# Eln (Elastin) in Mus musculus

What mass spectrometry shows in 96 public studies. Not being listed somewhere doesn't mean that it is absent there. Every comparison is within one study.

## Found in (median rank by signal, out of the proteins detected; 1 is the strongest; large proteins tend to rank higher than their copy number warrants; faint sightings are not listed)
* cardiac outflow tract — rank 66 of 6200 (1 study)
* thoracic aorta — rank 95 of 7900 (1 study)
* small mesenteric artery — rank 65 of 1100 (1 study)
* middle cerebral artery — rank 110 of 1100 (1 study)
* intestinal villus — rank 160 of 1000 (1 study)
* aortic root — rank 280 of 2400 (1 study)
* intestinal smooth muscle — rank 190 of 960 (1 study)
* ovary — rank 590 of 7900 (1 study)
* intestinal crypt (Paneth cell-enriched) — rank 260 of 1000 (1 study)
* aorta — rank 500 of 2800 (6 studies, 110 to 1100)
* blood plasma — rank 490 of 2400 (1 study)
* superior mesenteric artery — rank 510 of 2400 (1 study)
* ear dermis — rank 490 of 2000 (1 study)
* small intestine — rank 1100 of 6900 (1 study)
* testis — rank 1400 of 8400 (3 studies, 1400 to 4300)
* ileum — rank 600 of 1400 (2 studies, 570 to 640)
* stomach — rank 1500 of 7700 (3 studies, 700 to 4200)
* skin — rank 1400 of 5400 (2 studies, 1400 to 1500)
* back skin dermis — rank 890 of 1900 (1 study)
* quadriceps muscle — rank 960 of 1800 (1 study)
* lung — rank 1800 of 6300 (14 studies, middle half 1100 to 2700)
* forepaw — rank 1400 of 3500 (1 study)
* right ventricle — rank 1700 of 4800 (2 studies, 1100 to 2200)
* colon (Mus musculus with Citrobacter rodentium) — rank 1900 of 4700 (1 study)
* intestine — rank 2400 of 7800 (2 studies, 2200 to 2600)
* skeletal muscle — rank 2100 of 5200 (4 studies, 1800 to 5900)
* heart left ventricle — rank 2100 of 5100 (1 study)
* colon — rank 2800 of 8800 (3 studies, 1000 to 7000)
* adipose tissue — rank 2500 of 6500 (1 study)
* lung tumor — rank 2200 of 5000 (2 studies, 2000 to 2400)
* gonadal adipose tissue — rank 2500 of 6400 (1 study)
* soleus muscle — rank 2300 of 4900 (2 studies, 1400 to 3100)
* spleen — rank 3000 of 8400 (4 studies, 1500 to 5300)
* large intestine — rank 2800 of 7300 (1 study)
* subcutaneous white adipose tissue — rank 2600 of 6100 (3 studies, 1800 to 3600)
* heart — rank 2600 of 4900 (9 studies, middle half 1600 to 2800)
* brown adipose tissue — rank 2700 of 4700 (1 study)
* left ventricle — rank 2800 of 4800 (3 studies, 1000 to 3000)
* kidney — rank 3500 of 7500 (2 studies, 3100 to 3800)
* embryonic fibroblasts — rank 3500 of 7700 (3 studies, 1800 to 6200)
* liver — rank 3200 of 5700 (15 studies, middle half 1800 to 3600)
* brain — rank 4000 of 6700 (2 studies, 3400 to 4500)
* primary neurons — rank 5400 of 9200 (1 study)
* cerebral cortex — rank 5700 of 8600 (1 study)

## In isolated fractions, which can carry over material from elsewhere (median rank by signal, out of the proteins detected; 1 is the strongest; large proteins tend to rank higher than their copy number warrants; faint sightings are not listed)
* pancreas, extracellular matrix — rank 9 of 200 (1 study)
* liver, extracellular matrix — rank 40 of 2800 (1 study)
* pancreas, extracellular matrix-enriched fraction — rank 37 of 1200 (1 study)
* liver, decellularized extracellular matrix — rank 26 of 87 (1 study)
* astrocytes, culture medium — rank 240 of 3400 (1 study)

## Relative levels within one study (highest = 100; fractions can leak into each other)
* stomach 100, lung 80, large intestine 17, gonadal adipose tissue 17, down to brain 4

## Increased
* day 15 vs day 13 [amniotic fluid of mouse fetuses]: 1.6× (n=3)
* high-fat diet-induced obesity vs chow-fed control [inguinal white adipose tissue of adult male C57BL/6J mice]: 2× (n=5)
* fast food-mimicking diet vs low-fat diet, both at 22 °C for 24 weeks [liver of adult male mice]: 3.4× (n=6)
* Nedd4-2 conditional knockout vs control, both on vehicle food [lungs of adult mice with doxycycline-inducible Nedd4-2 deletion in lung epithelial cells and littermate controls]: 1.7× (n=8)
* bleomycin-induced fibrosis at day 28 vs healthy day 0 [lung tissue of mice]: 2.3× (n=4)
* bleomycin (21 days) vs PBS, in wild type [lung of adult C57BL/6J mice]: 1.6× (n=3)
* cerulein-induced acute pancreatitis vs sham [pancreas of mice]: 2.4× (n=6)
* Pkp2 conditional knockout vs control [right ventricle of mice]: 1.3× (n=5)
* homozygous R349P desmin knock-in vs wild type, type I fibers [laser-microdissected type I fibers of soleus and tibialis anterior muscle from mice]: quantified only in HOM type I (n=3)
* imiquimod with vehicle gel vs vehicle gel only [back skin of adult mice]: 1.7× (n=6)
* smooth muscle-specific LRP1 knockout vs wild type [superior mesenteric artery of 14-week-old mice]: 5.4× (n=4)

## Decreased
* high-fat diet vs regular chow diet, 6 months [aorta of Ldlr-deficient mice]: 1.6× (n=4)
* DSS colitis day 80 vs healthy [decellularized extracellular matrix of colon from mice]: 2× (n=5)
* 4 weeks high-fat diet then 4 weeks chow vs 8 weeks regular chow [epididymal visceral white adipose tissue of mice]: 2.1× (n=5)
* zileuton vs vehicle gel, both with imiquimod [back skin of adult mice]: quantified only in IMQ + vehicle (n=6)
* anti-IL-17RA antibody vs vehicle gel, both with imiquimod [back skin of adult mice]: 3× (n=6)
* 4 weeks vs 1 week of age [spleen of C57BL/6J mice]: 5.3× (n=10)
* 8 weeks vs 4 weeks of age [spleen of C57BL/6J mice]: 2× (n=10)
* high-fat diet vs control diet [visceral white adipose tissue of adult male C57BL/6 mice]: 13× (n=6)

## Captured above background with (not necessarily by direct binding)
* ECM enrichment vs non-enriched lysate [lung tissue of mice]: 4.4× (n=6, technical repeats)

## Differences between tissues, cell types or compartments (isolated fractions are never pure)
* brain capillary fraction vs whole brain lysate [Mus musculus]: 25× higher (n=4)
* villi vs crypts, both pair-fed [Mus musculus]: 8.1× lower (n=7)
* lung vs liver, ZT10 [Mus musculus nuclear extract]: quantified only in Lung ZT10 (n=3)